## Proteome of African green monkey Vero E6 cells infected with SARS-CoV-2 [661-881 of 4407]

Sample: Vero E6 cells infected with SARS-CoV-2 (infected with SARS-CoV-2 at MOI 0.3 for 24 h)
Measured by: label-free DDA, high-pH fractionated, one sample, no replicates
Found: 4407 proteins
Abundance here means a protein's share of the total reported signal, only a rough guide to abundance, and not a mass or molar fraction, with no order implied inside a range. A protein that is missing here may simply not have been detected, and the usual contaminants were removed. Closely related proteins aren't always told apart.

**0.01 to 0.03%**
RRM domain-containing protein (A0A0D9QYV0); CAP-ZIP_m domain-containing protein (A0A0D9RE60); Aldedh domain-containing protein (A0A0D9REE3); RRM domain-containing protein (A0A0D9RG34); AMP-binding domain-containing protein (A0A0D9RM87); 40S ribosomal protein S12 (A0A0D9RVW4); Histone deacetylase 1 (A0A0D9S7X1); Aldo_ket_red domain-containing protein (A0A0D9S8E0); Small ribosomal subunit protein eS28 (A0A0D9SAC9); UBIQUITIN_CONJUGAT_2 domain-containing protein (A0A0D9SB66); 60S ribosomal protein L36 (A0A0D9SB97); Ribosomal_L6e_N domain-containing protein (A0A0D9SBZ3); 2-iminobutanoate/2-iminopropanoate deaminase (A0A0D9SE17); Alanyl-tRNA synthetase (AARS) [A0A0D9QWS4]; ATP binding cassette subfamily F member 1 (ABCF1) [A0A0D9R786]; Acyl-CoA dehydrogenase short/branched chain (ACADSB) [A0A0D9QX02]; Acyl-CoA dehydrogenase very long chain (ACADVL) [A0A0D9RHN2].
Acetyl-CoA acetyltransferase 1 (ACAT1) [A0A0D9S2G9]; Apoptotic chromatin condensation inducer 1 (ACIN1) [A0A0D9RU84]; Aconitase 1 (ACO1) [A0A0D9RBS7]; Acyl-coenzyme A oxidase (ACOX1) [A0A0D9QY25]; Adenosine deaminase RNA specific (ADAR) [A0A0D9S5D2]; S-(hydroxymethyl)glutathione dehydrogenase (ADH5) [A0A0D9QVT7]; Aminoacyl tRNA synthetase complex interacting multifunctional protein 2 (AIMP2) [A0A0D9RYS4]; GTP:AMP phosphotransferase AK3, mitochondrial (AK3) [A0A0D9R8W5]; Aldehyde dehydrogenase 6 family member A1 (ALDH6A1) [A0A0D9RJI2]; Aldehyde dehydrogenase 7 family member A1 (ALDH7A1) [A0A0D9RPV6]; Fructose-bisphosphate aldolase (ALDOC) [A0A0D9R4I1]; Acidic nuclear phosphoprotein 32 family member A (ANP32A) [A0A0D9RM50]; Annexin (ANXA7) [A0A0D9R8M1]; AP complex subunit beta (AP1B1) [A0A0D9RBL8]; Adaptor related protein complex 2 subunit mu 1 (AP2M1) [A0A0D9RM84]; Aquaporin-1 (AQP1) [A0A0D9RQJ5]; Coatomer subunit delta (ARCN1) [A0A0D9S3N4].
Actin-related protein 2/3 complex subunit 4 (ARPC4) [A0A0D9RDV7]; Argininosuccinate lyase (ASL) [A0A0D9S0B2]; Calcium-transporting ATPase (ATP2B1) [A0A0D9QUU6]; ATP synthase peripheral stalk-membrane subunit b (ATP5PB) [A0A0D9S6G0]; ATPase H+ transporting V1 subunit E1 (ATP6V1E1) [A0A0D9RPC0]; Bromodomain adjacent to zinc finger domain 1B (BAZ1B) [A0A0D9RZZ5]; Complement component 1 Q subcomponent-binding protein, mitochondrial (C1QBP) [Q9MZE0]; Calumenin (CALU) [A0A0D9RCF2]; Cell cycle associated protein 1 (CAPRIN1) [A0A0D9QZA0]; Cysteinyl-tRNA synthetase 2, mitochondrial (CARS2) [A0A0D9RY08]; CD2 associated protein (CD2AP) [A0A0D9RJN2]; Cell division cycle 5 like (CDC5L) [A0A0D9RJ55]; MHC class 1 protein (Chsa-A) [A0A0K2ZBI7]; UMP-CMP kinase (CMPK1) [A0A0D9S7C6]; Coatomer subunit epsilon (COPE) [A0A0D9QYY6]; Coatomer subunit gamma (COPG1) [A0A0D9R8Z8]; Cytochrome c oxidase subunit 5A (COX5A) [A0A0D9RPD6].
Copine 3 (CPNE3) [A0A0D9RKP8]; Crystallin zeta (CRYZ) [A0A0D9S6Z3]; Cystatin C (CST3) [A0A0D9RF55]; Catenin beta 1 (CTNNB1) [A0A0D9RWF4]; Catenin delta 1 (CTNND1) [A0A0D9R121]; Cytochrome b5 type A (CYB5A) [A0A0D9S052]; Cytochrome b5 type B (CYB5B) [A0A0D9QVW6]; Cytochrome c (CYCS) [G4XXN2]; Cytochrome P450 family 3 subfamily A member 5 (CYP3A5) [A0A0D9RYZ3]; DAZ associated protein 1 (DAZAP1) [A0A0D9RI73]; Drebrin 1 (DBN1) [A0A0D9R8U2]; Dynactin subunit 2 (DCTN2) [A0A0D9QXP5]; DExD-box helicase 39A (DDX39A) [A0A0D9R1Z7]; DEAD-box helicase 3 X-linked (DDX3X) [A0A0D9RNA2]; DEAD-box helicase 3 Y-linked (DDX3Y) [A0A0D9S0E1]; DIS3 homolog, exosome endoribonuclease and 3-5 exoribonuclease (DIS3) [A0A0D9RYF5]; Dyskerin pseudouridine synthase 1 (DKC1) [A0A0D9R303].
Dynamin 1 like (DNM1L) [A0A0D9R4X2]; Dynamin 2 (DNM2) [A0A0D9R3Q2]; Dihydropyrimidinase like 5 (DPYSL5) [A0A0D9RAC1]; Enoyl-CoA hydratase 1 (ECH1) [A0A0D9QVD0]; Enoyl-CoA hydratase, short chain 1 (ECHS1) [A0A0D9R2S9]; Endothelial differentiation related factor 1 (EDF1) [A0A0D9RU64]; EH domain containing 1 (EHD1) [A0A0D9R4X7]; Enoyl-CoA hydratase and 3-hydroxyacyl CoA dehydrogenase (EHHADH) [A0A0D9RND5]; Eukaryotic translation initiation factor 3 subunit D (EIF3D) [A0A0D9R6B6]; Eukaryotic translation initiation factor 3 subunit G (EIF3G) [A0A0D9R4W4]; Eukaryotic translation initiation factor 4H (EIF4H) [A0A0D9S020]; Endoplasmic reticulum protein 44 (ERP44) [A0A0D9RFC8]; Family with sequence similarity 120A (FAM120A) [A0A0D9R403]; Peptidylprolyl isomerase (FKBP10) [A0A0D9S2C3]; Far upstream element binding protein 3 (FUBP3) [A0A0D9RQH8]; FMR1 autosomal homolog 1 (FXR1) [A0A0D9RL59]; G3BP stress granule assembly factor 2 (G3BP2) [A0A0D9QXD5].
Galactokinase 1 (GALK1) [A0A0D9QXT5]; 1,4-alpha-glucan branching enzyme 1 (GBE1) [A0A0D9R0S5]; Glutaminase (GLS) [A0A0D9RIF0]; G protein subunit beta 1 (GNB1) [A0A0D9S8W7]; Glucosamine-6-phosphate isomerase (GNPDA1) [A0A0D9RIZ7]; N-acetylglucosamine-6-sulfatase (GNS) [A0A0D9QWM4]; G1 to S phase transition 1 (GSPT1) [A0A0D9R7B0]; Glutathione S-transferase kappa (GSTK1) [A0A0D9R4N4]; Histone H3 (H3C15) [A0A0D9SAA1]; Host cell factor C1 (HCFC1) [A0A0D9R3A5]; 3-hydroxyisobutyrate dehydrogenase (HIBADH) [A0A0D9RPC9]; Hexokinase 2 (HK2) [A0A0D9RTE8]; High mobility group nucleosome binding domain 1 (HMGN1) [A0A0D9R7M9]; Heterogeneous nuclear ribonucleoprotein A0 (HNRNPA0) [A0A0D9S9G6]; Heterogeneous nuclear ribonucleoprotein D like (HNRNPDL) [A0A0D9QWR3]; Heterogeneous nuclear ribonucleoprotein H2 (HNRNPH2) [A0A0D9SAP7]; Isoleucyl-tRNA synthetase 2, mitochondrial (IARS2) [A0A0D9RTD1].
Insulin like growth factor 2 mRNA binding protein 2 (IGF2BP2) [A0A0D9RNG4]; Inosine-5-monophosphate dehydrogenase (IMPDH) [A0A0D9RRV1]; Importin 5 (IPO5) [A0A0D9RY60]; Lysine--tRNA ligase (KARS) [A0A0D9QUJ7]; KH RNA binding domain containing, signal transduction associated 1 (KHDRBS1) [A0A0D9S7Y1]; Lactamase beta 2 (LACTB2) [A0A0D9RMY9]; Legumain (LGMN) [A0A0D9RFR3]; Leucine rich repeat containing 47 (LRRC47) [A0A0D9S8U1]; Leukotriene A(4) hydrolase (LTA4H) [A0A0D9S0T1]; Mesencephalic astrocyte derived neurotrophic factor (MANF) [A0A0D9RNK5]; Mitogen-activated protein kinase (MAPK1) [A0A0D9RMI9]; Microtubule associated protein RP/EB family member 3 (MAPRE3) [A0A0D9RAN0]; Methionyl-tRNA synthetase (MARS) [A0A0D9QXQ6]; Methylcrotonoyl-CoA carboxylase 2 (MCCC2) [A0A0D9RSY2]; DNA helicase (MCM6) [A0A0D9RUU0]; Mitotic spindle positioning (MISP) [A0A0D9RJZ9]; DNA mismatch repair protein (MSH6) [A0A0D9RMA6].
Myelin expression factor 2 (MYEF2) [A0A0D9RDB1]; Myosin heavy chain 14 (MYH14) [A0A0D9S4P1]; Myosin VI (MYO6) [A0A0D9RXZ5]; Myoferlin (MYOF) [A0A0D9R1V5]; N-acetylneuraminate synthase (NANS) [A0A0D9RF13]; Asparaginyl-tRNA synthetase (NARS) [A0A0D9RZX9]; NPL4 homolog, ubiquitin recognition factor (NPLOC4) [A0A0D9S4I8]; NAD(P)H quinone dehydrogenase 1 (NQO1) [A0A0D9QVX2]; NSFL1 cofactor (NSFL1C) [A0A0D9RE03]; Nuclear casein kinase and cyclin dependent kinase substrate 1 (NUCKS1) [A0A0D9RQ92]; Cleavage and polyadenylation specificity factor subunit 5 (NUDT21) [A0A0D9QYM3]; Nuclear pore complex protein Nup93 (NUP93) [A0A0D9QY69]; Non-specific serine/threonine protein kinase (PAK2) [A0A0D9R8H5]; Parkinson disease protein 7 homolog (PARK7) [Q95LI9]; Pyruvate carboxylase (PC) [A0A0D9R7U5]; Protein-L-isoaspartate O-methyltransferase (PCMT1) [A0A0D9RXE2]; Prenylcysteine oxidase 1 (PCYOX1) [A0A0D9RRK2].
Phosphate cytidylyltransferase 2, ethanolamine (PCYT2) [A0A0D9S4N4]; Phosphoribosylformylglycinamidine synthase (PFAS) [A0A0D9RDP7]; ATP-dependent 6-phosphofructokinase (PFKL) [A0A0D9R639]; PGAM family member 5, mitochondrial serine/threonine protein phosphatase (PGAM5) [A0A0D9S5R4]; Phosphoglucomutase 1 (PGM1) [A0A0D9S732]; Progesterone receptor membrane component 1 (PGRMC1) [A0A0D9S0H9]; Pipecolic acid and sarcosine oxidase (PIPOX) [A0A0D9R3Z0]; Procollagen-lysine,2-oxoglutarate 5-dioxygenase 1 (PLOD1) [A0A0D9S8L2]; Purine nucleoside phosphorylase (PNP) [A0A0D9RVS9]; Polyribonucleotide nucleotidyltransferase 1 (PNPT1) [A0A0D9RP20]; DNA polymerase delta interacting protein 2 (POLDIP2) [A0A0D9R4T4]; Periplakin (PPL) [A0A0D9R981]; Serine/threonine-protein phosphatase (PPP1CB) [A0A0D9RE27]; Proteasome subunit alpha type (PSMA4) [A0A0D9RQY7]; Proteasome subunit beta (PSMB4) [A0A0D9S5T8]; Proteasome subunit beta (PSMB5) [A0A0D9RU97]; Proteasome 26S subunit, ATPase 3 (PSMC3) [A0A0D9R0F0].
Proteasome 26S subunit, non-ATPase 14 (PSMD14) [A0A0D9RT16]; Poly(U) binding splicing factor 60 (PUF60) [A0A0D9R949]; Quinoid dihydropteridine reductase (QDPR) [A0A0D9RVB0]; RAB14, member RAS oncogene family (RAB14) [A0A0D9RLG6]; RAB2A, member RAS oncogene family (RAB2A) [A0A0D9RPF0]; Zinc-hook domain-containing protein (RAD50) [A0A0D9RMV7]; Ran GTPase activating protein 1 (RANGAP1) [A0A0D9R0J7]; Uncharacterized protein (RAP1B) [A0A0D9SB26]; RNA binding motif protein 39 (RBM39) [A0A0D9RCW8]; RNA-binding protein 8A (RBM8A) [A0A0D9S5W1]; Regulator of chromosome condensation 2 (RCC2) [A0A0D9S8F2]; Ro60, Y RNA binding protein (RO60) [A0A0D9RLS2]; Replication protein A subunit (RPA1) [A0A0D9RMZ0]; Ribosomal protein L9 (RPL9) [A0A0D9RWJ3]; Protein S100 (S100A4) [A0A0D9S5N9]; SUMO1 activating enzyme subunit 1 (SAE1) [A0A0D9S2G5]; SAM domain and HD domain-containing protein 1 (SAMHD1) [V5R6P2].
Septin 11 (SEPTIN11) [A0A0D9QX35]; Splicing factor 1 (SF1) [A0A0D9R4I5]; Sidoreflexin (SFXN1) [A0A0D9RAT9]; Sidoreflexin (SFXN3) [A0A0D9QZR4]; SH3 domain-binding glutamic acid-rich-like protein (SH3BGRL3) [A0A0D9S850]; Serine hydroxymethyltransferase (SHMT1) [A0A0D9R6R2]; Solute carrier family 25 member 11 (SLC25A11) [A0A0D9RKI6]; SWI/SNF related, matrix associated, actin dependent regulator of chromatin, subfamily a, member 5 (SMARCA5) [A0A0D9S164]; Structural maintenance of chromosomes 1A (SMC1A) [A0A0D9RJF7]; Small nuclear ribonucleoprotein Sm D1 (SNRPD1) [A0A0D9RYI9]; Sorting nexin 2 (SNX2) [A0A0D9RQ57]; Serine palmitoyltransferase long chain base subunit 1 (SPTLC1) [A0A0D9R4I0]; Serine/arginine repetitive matrix 2 (SRRM2) [A0A0D9RDA8]; Serrate, RNA effector molecule (SRRT) [A0A0D9RZH5]; Signal transducer and activator of transcription (STAT3) [A0A0D9S1T9]; Staufen double-stranded RNA binding protein 1 (STAU1) [A0A0D9RR49]; Serine/threonine kinase receptor associated protein (STRAP) [A0A0D9R7I5].
Syntaxin 7 (STX7) [A0A0D9RVT9]; Transcription elongation factor spt6 (SUPT6H) [A0A0D9R487]; Tapasin (TAPBP) [Q6PZD2]; Transducin beta like 2 (TBL2) [A0A0D9S001]; Transcription elongation factor A1 (TCEA1) [A0A0D9RQA8]; Trafficking from ER to golgi regulator (TFG) [A0A0D9R1A3]; Thyroid hormone receptor associated protein 3 (THRAP3) [A0A0D9S7S6]; DNA topoisomerase 1 (TOP1) [Q7YR26]; DNA topoisomerase 2 (TOP2B) [A0A0D9RBI7]; Torsin 1A interacting protein 1 (TOR1AIP1) [A0A0D9RIJ3]; Tumor protein p53 binding protein 2 (TP53BP2) [A0A0D9RUD9]; Tropomyosin 1 (TPM1) [A0A0D9RIN2]; Transformer 2 beta homolog (TRA2B) [A0A0D9RNI1]; Sulfurtransferase (TST) [A0A0D9R5J9]; Titin (TTN) [A0A0D9RKL7]; Tubulin alpha chain (TUBA1C) [A0A0D9R1G2]; Thioredoxin domain containing 12 (TXNDC12) [A0A0D9S7A6].
Thioredoxin like 1 (TXNL1) [A0A0D9RZX2]; Thioredoxin reductase 1 (TXNRD1) [A0A0D9S2E7]; Ubiquitin protein ligase E3 component n-recognin 4 (UBR4) [A0A0D9S8E4]; UPF1 RNA helicase and ATPase (UPF1) [A0A0D9QZ01]; Cytochrome b-c1 complex subunit Rieske, mitochondrial (UQCRFS1) [Q69BK1]; Ubiquitin carboxyl-terminal hydrolase (USP14) [A0A0D9RYH0]; Utrophin (UTRN) [A0A0D9RX05]; Vesicle associated membrane protein 3 (VAMP3) [A0A0D9S8R4]; VAMP associated protein A (VAPA) [A0A0D9RY89]; Vasodilator stimulated phosphoprotein (VASP) [A0A0D9S1Y5]; Voltage dependent anion channel 3 (VDAC3) [A0A0D9RR92]; VGF nerve growth factor inducible (VGF) [A0A0D9SDQ0]; Vacuolar protein sorting 13 homolog C (VPS13C) [A0A0D9RI63]; vesicle-fusing ATPase (VPS4A) [A0A0D9QVU0]; Tyrosine--tRNA ligase (YARS) [A0A0D9S7W2]; Poly [ADP-ribose] polymerase (ZC3HAV1) [A0A0D9R833]; Zinc finger protein 638 (ZNF638) [A0A0D9RRW6].